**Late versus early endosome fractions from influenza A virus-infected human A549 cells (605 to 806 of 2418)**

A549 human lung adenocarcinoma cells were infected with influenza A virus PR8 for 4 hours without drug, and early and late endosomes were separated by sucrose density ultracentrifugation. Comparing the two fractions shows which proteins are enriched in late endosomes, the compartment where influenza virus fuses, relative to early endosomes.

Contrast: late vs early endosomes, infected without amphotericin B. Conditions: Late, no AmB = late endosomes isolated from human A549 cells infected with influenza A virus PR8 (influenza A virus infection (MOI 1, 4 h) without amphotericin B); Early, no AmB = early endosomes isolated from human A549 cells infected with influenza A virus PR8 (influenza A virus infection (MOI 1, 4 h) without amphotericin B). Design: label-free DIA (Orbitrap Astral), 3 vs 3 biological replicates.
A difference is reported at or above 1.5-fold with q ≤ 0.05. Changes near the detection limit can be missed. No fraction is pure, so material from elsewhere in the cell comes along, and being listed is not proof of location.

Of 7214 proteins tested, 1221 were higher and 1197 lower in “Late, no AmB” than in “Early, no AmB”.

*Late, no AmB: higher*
Gene	Accession	Name	Fold change	Same direction in
RDH14	Q9HBH5	Retinol dehydrogenase 14	3.5×	3/3
C4BPA	P04003	C4b-binding protein alpha chain	3.5×	3/3
SLC26A11	Q86WA9	Sodium-independent sulfate anion transporter	3.4×	3/3
KDM4B	O94953	Lysine-specific demethylase 4B	3.4×	3/3
SNX11	Q9Y5W9	Sorting nexin-11	3.4×	3/3
RETREG1	Q9H6L5	Reticulophagy regulator 1	3.4×	3/3
SLC49A4	Q96SL1	Solute carrier family 49 member 4	3.4×	3/3
GDH	Q9NQ82	Uridine diphospho-glucose dehydrogenase	3.4×	3/3
BDH2	Q9BUT1	Dehydrogenase/reductase SDR family member 6	3.4×	3/3
RPH3AL	Q9UNE2	Rab effector Noc2	3.4×	3/3
BORCS6	Q96GS4	BLOC-1-related complex subunit 6	3.4×	3/3
GYG1	P46976	Glycogenin-1	3.4×	3/3
HPS4	Q9NQG7	BLOC-3 complex member HPS4	3.4×	3/3
CKM	P06732	Creatine kinase M-type	3.4×	3/3
POU2F2/POU2F1/POU2F3	P09086	POU domain, class 2, transcription factor 2	3.4×	2/2
COL8A1	P27658	Collagen alpha-1(VIII) chain	3.4×	3/3
RAB39B	Q96DA2	Ras-related protein Rab-39B	3.3×	3/3
AMBRA1	Q9C0C7	Activating molecule in BECN1-regulated autophagy protein 1	3.3×	2/2
LMNB2	Q03252	Lamin-B2	3.3×	3/3
LAMP3	Q9UQV4	Lysosome-associated membrane glycoprotein 3	3.3×	3/3
CCDC88B	A6NC98	Coiled-coil domain-containing protein 88B	3.3×	3/3
TTYH2	Q9BSA4	Protein tweety homolog 2	3.3×	3/3
YY1	P25490	Transcriptional repressor protein YY1	3.3×	2/2
FPGT	O14772	Fucose-1-phosphate guanylyltransferase	3.3×	3/3
HLA-DMB	P28068	HLA class II histocompatibility antigen, DM beta chain	3.3×	3/3
KLHL26	Q53HC5	Kelch-like protein 26	3.3×	3/3
FMOD	Q06828	Fibromodulin	3.3×	3/3
SPNS1	Q9H2V7	Protein spinster homolog 1	3.3×	3/3
PLAAT3	P53816	Phospholipase A and acyltransferase 3	3.3×	2/2
TSPAN10	Q9H1Z9	Tetraspanin-10	3.2×	3/3
XPNPEP1	Q9NQW7	Xaa-Pro aminopeptidase 1	3.2×	3/3
GDAP2	Q9NXN4	Ganglioside-induced differentiation-associated protein 2	3.2×	3/3
SRM	P19623	Spermidine synthase	3.2×	3/3
C4A	P0C0L4	Complement C4-A	3.2×	3/3
JCHAIN	P01591	Immunoglobulin J chain	3.2×	3/3
EHMT1	Q9H9B1	Histone-lysine N-methyltransferase EHMT1	3.2×	3/3
PREP	P48147	Prolyl endopeptidase	3.2×	3/3
SERPING1	P05155	Plasma protease C1 inhibitor	3.2×	3/3
VDAC1	P21796	Non-selective voltage-gated ion channel VDAC1	3.2×	3/3
VPS13C	Q709C8	Intermembrane lipid transfer protein VPS13C	3.2×	3/3
CEP164	Q9UPV0	Centrosomal protein of 164 kDa	3.2×	2/2
PTER	Q96BW5	N-acetyltaurine hydrolase	3.1×	3/3
H4C1	P62805	Histone H4	3.1×	3/3
SCYL3	Q8IZE3	Protein-associating with the carboxyl-terminal domain of ezrin	3.1×	3/3
BORCS7	Q96B45	BLOC-1-related complex subunit 7	3.1×	3/3
L3MBTL3	Q96JM7	Lethal(3)malignant brain tumor-like protein 3	3.1×	3/3
HSPD1	P10809	60 kDa heat shock protein, mitochondrial	3.1×	3/3
OSBPL11	Q9BXB4	Oxysterol-binding protein-related protein 11	3.1×	3/3
SERPINB9	P50453	Serpin B9	3.1×	3/3
ATM	Q13315	Serine-protein kinase ATM	3.1×	2/2
WDR41	Q9HAD4	WD repeat-containing protein 41	3.1×	3/3
HSD17B11	Q8NBQ5	Estradiol 17-beta-dehydrogenase 11	3.1×	3/3
FAM25A/FAM25C/FAM25G	B3EWG3	Protein FAM25A	3.1×	3/3
APH1A	Q96BI3	Gamma-secretase subunit APH-1A	3.1×	3/3
VPS37C	A5D8V6	Vacuolar protein sorting-associated protein 37C	3.1×	3/3
HSPE1	P61604	10 kDa heat shock protein, mitochondrial	3×	3/3
ARSL	P51690	Arylsulfatase L	3×	3/3
FBXO7	Q9Y3I1	F-box only protein 7	3×	3/3
APIP	Q96GX9	Methylthioribulose-1-phosphate dehydratase	3×	3/3
TPI1	P60174	Triosephosphate isomerase	3×	3/3
NUDT16	Q96DE0	U8 snoRNA-decapping enzyme	3×	3/3
ARFGEF3	Q5TH69	Brefeldin A-inhibited guanine nucleotide-exchange protein 3	3×	3/3
KIF1B	O60333	Kinesin-like protein KIF1B	3×	3/3
MCOLN2	Q8IZK6	Mucolipin-2	3×	3/3
MYH1	P12882	Myosin-1	3×	3/3
BMERB1	Q96MC5	bMERB domain-containing protein 1	3×	3/3
MYH4	Q9Y623	Myosin-4	3×	3/3
VAMP4	O75379	Vesicle-associated membrane protein 4	2.9×	3/3
FLCN	Q8NFG4	Folliculin	2.9×	3/3
GNG5	P63218	Guanine nucleotide-binding protein G(I)/G(S)/G(O) subunit gamma-5	2.9×	3/3
TOMM5	Q8N4H5	Mitochondrial import receptor subunit TOM5 homolog	2.9×	3/3
SCN2A	Q99250	Sodium channel protein type 2 subunit alpha	2.9×	3/3
SINHCAF	Q9NP50	SIN3-HDAC complex-associated factor	2.9×	3/3
AP5Z1	O43299	AP-5 complex subunit zeta-1	2.9×	3/3
GABPA	Q06546	GA-binding protein alpha chain	2.9×	3/3
FBXO2	Q9UK22	F-box only protein 2	2.9×	3/3
LRSAM1	Q6UWE0	E3 ubiquitin-protein ligase LRSAM1	2.9×	3/3
CALCOCO2	Q13137	Calcium-binding and coiled-coil domain-containing protein 2	2.9×	3/3
TBC1D30	Q9Y2I9	TBC1 domain family member 30	2.9×	3/3
A8K5C2	A8K5C2	MTOR-associated protein MEAK7	2.9×	3/3
FAM219B	Q5XKK7	Protein FAM219B	2.9×	3/3
NPEPPS	P55786	Puromycin-sensitive aminopeptidase	2.9×	3/3
PEX11B	O96011	Peroxisomal membrane protein 11B	2.9×	3/3
MYH7	P12883	Myosin-7	2.9×	3/3
FHIP1B	Q8N612	FHF complex subunit HOOK-interacting protein 1B	2.8×	3/3
RAB32	Q13637	Ras-related protein Rab-32	2.8×	3/3
MIDEAS	Q6PJG2	Mitotic deacetylase-associated SANT domain protein	2.8×	3/3
H2AC11/H2AC7/H2AC20/…	P0C0S8	Histone H2A type 1	2.8×	3/3
B4DL32	B4DL32	cDNA FLJ59922, highly similar to Keratin, type II cytoskeletal 5	2.8×	3/3
GMFB	P60983	Glia maturation factor beta	2.8×	3/3
LRWD1	Q9UFC0	Leucine-rich repeat and WD repeat-containing protein 1	2.8×	3/3
HLA-DRA	P01903	HLA class II histocompatibility antigen, DR alpha chain	2.8×	3/3
CCDC186	Q7Z3E2	Coiled-coil domain-containing protein 186	2.8×	3/3
KLHL9	Q9P2J3	Kelch-like protein 9	2.8×	3/3
SYT7	O43581	Synaptotagmin-7	2.8×	3/3
PDCD6IP	Q8WUM4	Programmed cell death 6-interacting protein	2.8×	3/3
B4E162	B4E162	6-phosphofructokinase type A	2.8×	3/3
RAB9A	P51151	Ras-related protein Rab-9A	2.8×	3/3
AMY1B/AMY1C/AMY1A	P0DTE7	Alpha-amylase 1B	2.8×	3/3
CTSC	P53634	Dipeptidyl peptidase 1	2.8×	3/3
CIAO2A	Q9H5X1	Cytosolic iron-sulfur assembly component 2A	2.8×	3/3

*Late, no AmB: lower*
Symbol	Protein id	Protein	Fold change	Same direction in
C1GALT1	Q9NS00	Glycoprotein-N-acetylgalactosamine 3-beta-galactosyltransferase 1	2.5×	3/3
SNX2	O60749	Sorting nexin-2	2.5×	3/3
CCDC9B	Q6ZUT6	Coiled-coil domain-containing protein 9B	2.5×	3/3
NHSL2	Q5HYW2	NHS-like protein 2	2.5×	3/3
ABCD3	P28288	ATP-binding cassette sub-family D member 3	2.5×	3/3
ARHGAP21	Q5T5U3	Rho GTPase-activating protein 21	2.5×	3/3
ABLIM3	O94929	Actin-binding LIM protein 3	2.5×	2/2
CAVIN2	O95810	Caveolae-associated protein 2	2.5×	3/3
UACA	Q9BZF9	Uveal autoantigen with coiled-coil domains and ankyrin repeats	2.5×	3/3
PIK3C2A	O00443	Phosphatidylinositol 4-phosphate 3-kinase C2 domain-containing subunit alpha	2.5×	3/3
SPTBN2	O15020	Spectrin beta chain, non-erythrocytic 2	2.5×	3/3
SEC24C	P53992	Protein transport protein Sec24C	2.5×	3/3
COG2	Q14746	Conserved oligomeric Golgi complex subunit 2	2.5×	3/3
DSCC1	Q9BVC3	Sister chromatid cohesion protein DCC1	2.5×	3/3
AP2S1	P53680	AP-2 complex subunit sigma	2.5×	3/3
DENND4C	Q5VZ89	DENN domain-containing protein 4C	2.5×	3/3
KANK2	Q63ZY3	KN motif and ankyrin repeat domain-containing protein 2	2.5×	3/3
LZTS2	Q9BRK4	Leucine zipper putative tumor suppressor 2	2.4×	3/3
ARHGAP39	Q9C0H5	Rho GTPase-activating protein 39	2.4×	3/3
ITPRID2	P28290	Protein ITPRID2	2.4×	3/3
EIF1AY/EIF1AX	O14602	Eukaryotic translation initiation factor 1A, Y-chromosomal	2.4×	3/3
ADD2	P35612	Beta-adducin	2.4×	3/3
MTCH1	Q9NZJ7	Mitochondrial carrier homolog 1	2.4×	3/3
CGN	Q9P2M7	Cingulin	2.4×	3/3
SEMA4F	O95754	Semaphorin-4F	2.4×	3/3
CCDC59	Q9P031	Thyroid transcription factor 1-associated protein 26	2.4×	3/3
RXYLT1	Q9Y2B1	Ribitol-5-phosphate xylosyltransferase 1	2.4×	3/3
APP	P05067	Amyloid-beta precursor protein	2.4×	3/3
EXTL2	Q9UBQ6	Exostosin-like 2	2.4×	3/3
LDLR	P01130	Low-density lipoprotein receptor	2.4×	3/3
TULP3	O75386	Tubby-related protein 3	2.4×	3/3
RPL36AL	Q969Q0	Ribosomal protein eL42-like	2.4×	3/3
ACAD11	Q709F0	Acyl-CoA dehydrogenase family member 11	2.4×	3/3
LRP1	Q07954	Prolow-density lipoprotein receptor-related protein 1	2.4×	3/3
HEL-176	V9HVZ7	Actin, cytoplasmic 2	2.4×	3/3
NTN4	Q9HB63	Netrin-4	2.4×	3/3
PEAK1	Q9H792	Inactive tyrosine-protein kinase PEAK1	2.4×	3/3
C1orf159	Q96HA4	Uncharacterized protein C1orf159	2.4×	3/3
PCDHA12	Q9UN75	Protocadherin alpha-12	2.4×	3/3
DKK1/DKK2	O94907	Dickkopf-related protein 1	2.4×	3/3
ESYT2	A0FGR8	Extended synaptotagmin-2	2.4×	3/3
THSD1	Q9NS62	Thrombospondin type-1 domain-containing protein 1	2.4×	3/3
GPC2	Q8N158	Glypican-2	2.4×	2/2
TNKS1BP1	Q9C0C2	182 kDa tankyrase-1-binding protein	2.4×	3/3
RPL28	P46779	Large ribosomal subunit protein eL28	2.4×	3/3
PPP1R12A	O14974	Protein phosphatase 1 regulatory subunit 12A	2.4×	3/3
APEX1	P27695	DNA repair nuclease/redox regulator APEX1	2.4×	3/3
PRAG1	Q86YV5	Inactive tyrosine-protein kinase PRAG1	2.4×	3/3
LLGL2	Q6P1M3	LLGL scribble cell polarity complex component 2	2.4×	3/3
FERMT2	Q96AC1	Fermitin family homolog 2	2.4×	3/3
CIT	O14578	Citron Rho-interacting kinase	2.4×	3/3
DDX55	Q8NHQ9	ATP-dependent RNA helicase DDX55	2.4×	3/3
FUS	P35637	RNA-binding protein FUS	2.4×	3/3
DOCK9	Q9BZ29	Dedicator of cytokinesis protein 9	2.4×	3/3
PAF1	Q8N7H5	RNA polymerase II-associated factor 1 homolog	2.4×	3/3
PROCR	Q9UNN8	Endothelial protein C receptor	2.3×	3/3
MAGI1	Q96QZ7	Membrane-associated guanylate kinase, WW and PDZ domain-containing protein 1	2.3×	3/3
STC2	O76061	Stanniocalcin-2	2.3×	3/3
FAR1	Q8WVX9	Fatty acyl-CoA reductase 1	2.3×	3/3
ARHGEF26	Q96DR7	Rho guanine nucleotide exchange factor 26	2.3×	3/3
SRSF1	Q07955	Serine/arginine-rich splicing factor 1	2.3×	3/3
RER1	O15258	Protein RER1	2.3×	3/3
FKBP3	Q00688	Peptidyl-prolyl cis-trans isomerase FKBP3	2.3×	3/3
COG1	Q8WTW3	Conserved oligomeric Golgi complex subunit 1	2.3×	3/3
PCDHB5	Q9Y5E4	Protocadherin beta-5	2.3×	3/3
TBC1D24	Q9ULP9	TBC1 domain family member 24	2.3×	3/3
R3HDM1	Q15032	R3H domain-containing protein 1	2.3×	2/2
GCNT1	Q02742	Beta-1,3-galactosyl-O-glycosyl-glycoprotein beta-1,6-N-acetylglucosaminyltransferase	2.3×	3/3
MYO6	Q9UM54	Unconventional myosin-VI	2.3×	3/3
EPN1	Q9Y6I3	Epsin-1	2.3×	3/3
OAF	Q86UD1	Out at first protein homolog	2.3×	3/3
ABI2	Q9NYB9	Abl interactor 2	2.3×	3/3
FAT1	Q14517	Protocadherin Fat 1	2.3×	3/3
NPM1	P06748	Nucleophosmin	2.3×	3/3
RPL29	P47914	Large ribosomal subunit protein eL29	2.3×	3/3
PRRC1	Q96M27	Protein PRRC1	2.3×	3/3
SCAF1	Q9H7N4	Splicing factor, arginine/serine-rich 19	2.3×	3/3
LUZP1	Q86V48	Leucine zipper protein 1	2.3×	3/3
HIP1R	O75146	Huntingtin-interacting protein 1-related protein	2.3×	3/3
TP53BP2	Q13625	Apoptosis-stimulating of p53 protein 2	2.3×	3/3
RAPH1	Q70E73	Ras-associated and pleckstrin homology domains-containing protein 1	2.3×	3/3
PAWR	Q96IZ0	PRKC apoptosis WT1 regulator protein	2.3×	3/3
CYTH3	O43739	Cytohesin-3	2.3×	3/3
LONP2	Q86WA8	Lon protease homolog 2, peroxisomal	2.3×	3/3
CANT1	Q8WVQ1	Soluble calcium-activated nucleotidase 1	2.3×	3/3
EXOC3	O60645	Exocyst complex component 3	2.3×	3/3
SIPA1L2	Q9P2F8	Signal-induced proliferation-associated 1-like protein 2	2.3×	3/3
GOLT1B	Q9Y3E0	Vesicle transport protein GOT1B	2.3×	3/3
PSK-1	A0A087WYL5	Seizure related 6 homolog like 2	2.3×	3/3
SLC35B2	Q8TB61	Adenosine 3'-phospho 5'-phosphosulfate transporter 1	2.3×	3/3
WWOX	Q9NZC7	WW domain-containing oxidoreductase	2.3×	3/3
ARHGEF17	Q96PE2	Rho guanine nucleotide exchange factor 17	2.3×	3/3
ANK3	Q12955	Ankyrin-3	2.3×	3/3
CAVIN3	Q969G5	Caveolae-associated protein 3	2.3×	3/3
ARCN1	P48444	Coatomer subunit delta	2.3×	3/3
GXYLT1	Q4G148	Glucoside xylosyltransferase 1	2.3×	3/3
LRRC4B	Q9NT99	Leucine-rich repeat-containing protein 4B	2.3×	3/3
PROSER2	Q86WR7	Proline and serine-rich protein 2	2.3×	3/3
NEXN	Q0ZGT2	Nexilin	2.3×	3/3
LRP4	O75096	Low-density lipoprotein receptor-related protein 4	2.3×	3/3
OSTC	Q9NRP0	Oligosaccharyltransferase complex subunit OSTC	2.2×	3/3